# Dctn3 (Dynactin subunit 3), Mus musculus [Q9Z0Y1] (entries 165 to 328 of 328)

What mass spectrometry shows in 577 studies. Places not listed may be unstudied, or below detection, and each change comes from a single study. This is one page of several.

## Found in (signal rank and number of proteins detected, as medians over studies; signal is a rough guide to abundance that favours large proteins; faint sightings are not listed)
- peritoneal mast cells	#2100 of 4700 (1 study)
- glomerular endothelial cells	#1900 of 4000 (1 study)
- pluripotent stem cells	#2500 of 7000 (1 study)
- small intestine epithelium	#2000 of 4200 (2 studies, 1300 to 2700)
- tendon	#1700 of 3000 (2 studies, 1100 to 2200)
- preCFU-E bone marrow progenitors	#2100 of 4400 (1 study)
- small intestine	#2600 of 6900 (1 study)
- neural progenitor cells	#2100 of 4600 (2 studies, 1600 to 2700)
- hippocampal CA pyramidal cell layer	#1900 of 3800 (1 study)
- full-grown oocytes	#1800 of 3400 (1 study)
- mixed forebrain culture	#1800 of 3300 (1 study)
- paw skin	#2600 of 6900 (2 studies, 2000 to 3200)
- saliva	#1700 of 2700 (1 study)
- preosteoclasts	#2400 of 5600 (1 study)
- colon epithelial cells	#2400 of 5800 (4 studies, 2200 to 3300)
- fibroblasts	#2600 of 6400 (2 studies, 1800 to 3300)
- colon	#2200 of 4800 (7 studies, 1500 to 2400)
- preMegE bone marrow progenitors	#2100 of 4200 (1 study)
- posterior presomitic mesoderm	#2800 of 7400 (1 study)
- blastocyst	#2300 of 5200 (2 studies, 1700 to 3000)
- hematopoietic progenitor cells	#2600 of 6600 (1 study)
- forebrain	#2200 of 4700 (2 studies, 910 to 3600)
- cortical thymic epithelial cells	#1800 of 2900 (1 study)
- podocytes	#2400 of 5500 (2 studies, 1500 to 3400)
- KPK cells	#2000 of 3700 (1 study)
- LM3 cells	#2500 of 5800 (1 study)
- immortalized macrophages	#2300 of 4900 (1 study)
- somites	#2900 of 7500 (1 study)
- immortalized bone marrow-derived macrophages	#2100 of 3900 (4 studies, 1400 to 4000)
- pericytes	#2300 of 5000 (1 study)
- lymph node T cells	#2800 of 7000 (1 study)
- cecum	#2200 of 4200 (1 study)
- embryo	#2500 of 5400 (2 studies, 2300 to 2700)
- tibialis anterior muscle	#1800 of 2800 (1 study)
- dentate gyrus granule cell layer	#2100 of 3700 (1 study)
- cytotoxic T cells	#2700 of 6600 (5 studies, 2500 to 3000)
- lung neutrophils	#2100 of 4000 (2 studies, 1900 to 2300)
- CLU177 cells	#2200 of 4100 (1 study)
- kidney medullary cells	#2200 of 4200 (1 study)
- head	#2600 of 5800 (1 study)
- anterior presomitic mesoderm	#3000 of 7500 (1 study)
- spleen B cells	#2700 of 5900 (2 studies, 2500 to 2900)
- forepaw	#2100 of 3500 (1 study)
- cortical GFP-negative cells	#2000 of 3200 (1 study)
- MH22a cells	#2800 of 6300 (1 study)
- bone marrow pro/pre-B cells	#2300 of 4200 (1 study)
- marginal zone B cells	#2500 of 4900 (1 study)
- splenic marginal zone B cells	#2500 of 4900 (1 study)
- spermatocytes	#3000 of 7000 (1 study)
- blood progenitor cells	#3300 of 8300 (1 study)
- pancreatic cancer cells	#3100 of 7100 (1 study)
- B cells	#3000 of 6800 (2 studies, 2300 to 3700)
- peritoneal exudate cells	#2600 of 4700 (1 study)
- reprogrammed hepatocytes	#2300 of 3800 (1 study)
- hepatocytes	#3300 of 7600 (3 studies, 1900 to 4100)
- activated B cells	#3300 of 7800 (2 studies, 2700 to 3900)
- liver endothelial cells	#2400 of 4100 (1 study)
- liver	#2800 of 5700 (47 studies, middle half 2300 to 3100)
- embryonic stem cells	#2800 of 5500 (18 studies, middle half 2200 to 3200)
- fetal liver HSPCs	#2300 of 3800 (1 study)
- muscle stem cells	#2900 of 5900 (2 studies, 1800 to 4100)
- MutuDC cells	#3100 of 6400 (1 study)
- muscle-tendon junction	#2300 of 3400 (1 study)
- forearm bone	#3200 of 6400 (1 study)
- spermatogonia	#3100 of 5900 (2 studies, 2700 to 3500)
- dentate gyrus	#2500 of 3800 (2 studies, 1900 to 3100)
- intestinal organoids	#3000 of 5300 (2 studies)
- intestinal crypts	#2600 of 4100 (1 study)
- colon (Mus musculus with Citrobacter rodentium)	#2900 of 4700 (1 study)
- femur	#3300 of 6200 (1 study)
- IMG microglial cells	#3800 of 8100 (1 study)
- lung adenocarcinoma cells	#3200 of 5500 (1 study)
- calvaria	#3000 of 4600 (1 study)
- pelvis	#3500 of 6100 (1 study)
- Th2 cells	#3800 of 7200 (2 studies, 3300 to 4300)
- RAW264.7 cells	#3300 of 5300 (3 studies, 1600 to 3600)
- AML cells	#3400 of 5600 (1 study)
- J774A.1 cells	#3600 of 5900 (1 study)
- gastruloids	#3500 of 5500 (1 study)
- bone marrow inflammatory monocytes	#3900 of 6700 (1 study)
- Ba/F3 cells	#3500 of 5300 (2 studies, 3100 to 3900)
- retinal progenitor cells	#3300 of 4700 (1 study)
- blood myeloid cells	#3800 of 6000 (1 study)
- Th17 cells	#4000 of 6000 (1 study)
- cancer-associated fibroblasts	#3900 of 5500 (1 study)
- mammary xenograft tumor (Homo sapiens with Mus musculus)	#4800 of 8100 (1 study)
- MIN6 cells	#5600 of 8300 (1 study)

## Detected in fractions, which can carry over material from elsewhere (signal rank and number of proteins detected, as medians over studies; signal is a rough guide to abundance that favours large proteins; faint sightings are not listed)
- cortical neurons, membranes	#290 of 2100 (1 study)
- cerebral cortex, synaptic fraction	#290 of 1700 (1 study)
- cortical neuron neurites, neurites	#570 of 4500 (1 study)
- neocortex, 80S ribosomes	#410 of 2200 (1 study)
- cortical neuron soma, soma	#740 of 5800 (1 study)
- brain microvessels, microvascular fragments	#960 of 9100 (1 study)
- MH-S cells, extracellular vesicles	#730 of 4300 (1 study)
- small intestinal epithelial cells, cytosol	#900 of 4900 (1 study)
- brain, synaptoneurosomes	#840 of 4300 (1 study)
- stem cells, chromatin	#850 of 4300 (1 study)
- mesothelial cells, cytosol	#880 of 4200 (1 study)
- hippocampus, cytosol	#1300 of 7800 (1 study)
- small intestinal epithelial cells, membranes	#1200 of 6400 (1 study)
- cerebral cortex, cytosol	#1400 of 8200 (1 study)
- inferior colliculus, synaptosome-enriched P2 fraction	#1100 of 4700 (1 study)
- hippocampus, synaptosomes	#1300 of 6600 (2 studies, 700 to 2000)
- brain and spinal cord, myelin	#1100 of 4400 (1 study)
- hepatic stellate cells, membranes	#1100 of 3900 (1 study)
- lung, nuclear extract	#1500 of 7400 (1 study)
- gastrocnemius muscle, soluble fraction	#1200 of 4300 (1 study)
- retina, membranes	#1200 of 4200 (1 study)
- cerebral cortex, synaptosomes	#1700 of 8100 (1 study)
- bone marrow, cytoplasm	#1600 of 7300 (1 study)
- kidney, nuclear extract	#1800 of 7200 (1 study)
- gonadal white adipocytes, culture medium	#1800 of 6900 (1 study)
- striatum, synaptosomes	#2100 of 7800 (1 study)
- cerebral cortex, synaptoneurosomes	#2400 of 8600 (1 study)
- bone marrow, membranes	#2600 of 8900 (1 study)

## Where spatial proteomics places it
- cytoplasm	liver

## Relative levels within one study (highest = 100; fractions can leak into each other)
- 4-cell embryo 100, MII oocytes 97, late 2-cell embryo 93, morula 92, down to blastocyst 41
- brain 100, kidney 67, liver 50
- brain 100, gonadal adipose tissue 41, heart 40, lung 38, down to liver 17
- dorsal spinal cord 100, sciatic nerve 82, dorsal root ganglion 44, paw skin 25
- fractions of 4T1 cells: large extracellular vesicles 100, 2800 g pellet 94, blebbisomes 58, small extracellular vesicles 32, down to motile vesicles 11

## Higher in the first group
- secreted proteins in concentrated culture supernatant of mouse 9091 pancreatic cancer cells | trametinib plus nintedanib (3 days) vs untreated | 1.5x (n=3)
- cerebellar synaptosomes of postnatal day 14 mice | Cstb knockout vs wild type | 2x (n=5)
- cerebellum of adult mice | insulin glargine vs vehicle, in Atm knockout | 1.7x (n=3)
- mouse embryonic stem cell-derived gastruloids | 72 h vs 0 h | 1.5x (n=3)
- mouse embryonic stem cell-derived gastruloids | 96 h vs 0 h | 2.1x (n=3)
- mouse embryonic stem cell-derived gastruloids | 120 h vs 0 h | 1.7x (n=3)
- mouse HL-1 cardiomyocyte cells | hypoxia (10% O2) 48 h vs normoxia | 1.6x (n=3)
- mini-gut organoids grown from mouse Lgr5+ intestinal stem cells in Matrigel | differentiated enterocyte-like state (Wnt inhibition with IWP-2) vs crypt-like state (Wnt stimulation with CHIR99021) | 1.5x (n=3)
- mini-gut organoids grown in Matrigel from mouse Lgr5+ intestinal stem cells | differentiated (Wnt inhibition, IWP-2) vs crypt-like (Wnt stimulation, CHIR99021) | 1.5x (n=3)
- livers of adult female mice after 24 h fasting | hepatocyte Tsc1 knockout with RagA GTP vs wild type | 1.3x (n=4)
- mouse NIH-3T3 fibroblasts | valinomycin with oleic acid vs valinomycin alone | quantified only in Valinomycin + oleic acid (n=3)

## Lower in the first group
- B cells purified from lymph nodes of adult C57BL/6 mice | anti-CD40 (40 h) vs naive | 1.8x (n=3)
- primary CD4+ T cells from mice transduced with an empty vector | CD3/CD28 activation for 24 h vs non-stimulated, empty vector | 1.5x (n=4)
- primary CD4+ T cells from mice transduced with an empty vector | CD3/CD28 activation for 48 h vs non-stimulated, empty vector | 2x (n=4)
- CD8+ T cells from wild-type mice | CD3/CD28 stimulation for 48 h vs not stimulated, Foxk1 knockout | 2.8x (n=4)
- EpCAM+ colonic epithelial cells sorted from distal colon of C57BL/6 mice | wild-type C. rodentium-attached cells (6 dpi) vs uninfected | 1.4x (n=3)
- EpCAM+ colonic epithelial cells sorted from distal colon of C57BL/6 mice | CRM12 C. rodentium-attached cells (6 dpi) vs uninfected | 1.4x (n=3)
- mouse embryonic fibroblasts and early iPSC colonies during reprogramming with Yamanaka factors | CYLD-deficient vs wild-type, day 4 of reprogramming | 1.7x (n=3)
- lung tissue of mice | bleomycin vs saline, in Vcan heterozygous mice | 1.8x (n=3)
- matrix vesicles isolated from extracellular matrix of MC3T3-E1 mouse osteoblast cultures | day 21 vs day 7 of osteogenic differentiation | 1.4x (n=3)
- mouse embryonic fibroblast (MEF) cells | osmotic stress (sucrose 450 mosm/L, 24 h) vs control medium, both mock transfected | 1.6x (n=5)
- mouse embryonic fibroblast (MEF) cells | osmotic stress (sucrose 450 mosm/L, 24 h) vs control medium, both Bpgm knockdown | 1.6x (n=5)
- sciatic nerve tissue of adult mice | low-pain neuromas vs uninjured intact nerves | 1.3x (n=6)

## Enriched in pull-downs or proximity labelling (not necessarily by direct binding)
- streptavidin pull-downs of biotinylated proteins from mouse cortical neurons | PSD95 turboID vs no turboID | quantified only in PSD95 turboID (n=2)
- streptavidin pull-downs from L3-L5 dorsal root ganglia of adult mice fed biotin water | Advillin-Cre TurboID vs Cre-negative control, both given biotin water | quantified only in TurboID neurons (n=8)
- pull-downs with biotinylated peptides from sciatic nerve axoplasm of mice | R4 peptide pull-down vs N4 control peptide pull-down | quantified only in R4 peptide (n=3)
- immunoprecipitates from nuclear extracts of mouse testis | anti-PRDM9 antibody IP vs rabbit serum mock IP | quantified only in anti-PRDM9 IP (n=3)

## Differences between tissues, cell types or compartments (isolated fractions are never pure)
- extracellular vesicles from mouse 4T1 breast cancer cells | MoVes vs small EVs | 2.3x lower (n=3)
- extracellular vesicles from mouse 4T1 breast cancer cells | MoVes vs large EVs | 9.6x lower (n=3)
- Mus musculus | brain capillary fraction vs whole brain lysate | 2.4x lower (n=4)
- Mus musculus | cerebellum vs frontal cortex | 1.6x lower (n=8)
- Mus musculus | dorsal spinal cord vs dorsal root ganglia | 2.1x higher (n=6)
- Mus musculus | kidney vs brain | 1.5x lower (n=2)
- Mus musculus nuclear extract | kidney vs liver, ZT4 | 2.1x higher (n=3)
- Mus musculus nuclear extract | kidney vs liver, ZT7 | 1.9x higher (n=3)
- heart tissue of mice | left atrium vs left ventricle | 1.7x lower (n=3)
- Mus musculus | liver vs brain | 2x lower (n=2)
- Mus musculus nuclear extract | lung vs liver, ZT7 | 3.6x higher (n=3)
- Mus musculus nuclear extract | lung vs liver, ZT10 | 2.2x higher (n=3)
- Mus musculus | sorted mast cells vs total peritoneal exudate cells | 1.7x higher (n=6)
- heart tissue of mice | right atrium vs right ventricle | 1.6x lower (n=3)
- Mus musculus T-cell blasts | TIS vs parental cell lysate | 2.4x lower (n=3)
- Mus musculus T-cell blasts | exosomes vs parental cell lysate | 3.8x lower (n=3)